**Homo sapiens Uncharacterized protein (K7EQG2)**

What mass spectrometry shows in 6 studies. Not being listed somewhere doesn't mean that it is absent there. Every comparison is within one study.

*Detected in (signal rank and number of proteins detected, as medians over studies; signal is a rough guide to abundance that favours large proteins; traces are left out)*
• CD4+ T cells [no. 2300 of 4200 (1 study)]
• MelJuso cells [no. 2200 of 3400 (1 study)]
• acute myeloid leukemia cells [no. 2600 of 4300 (1 study)]
• SCC13 cells [no. 2700 of 4400 (1 study)]

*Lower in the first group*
• BCL2 inhibitor (72 h) vs DMSO — human high-grade serous ovarian cancer cells — 2x (n=3)

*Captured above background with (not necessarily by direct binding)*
• GFP-METTL9 pull-down vs GFP alone — GFP-Trap pull-downs from human HEK-293 T-REx Flp-In cells — quantified only in GFP-METTL9 (n=3)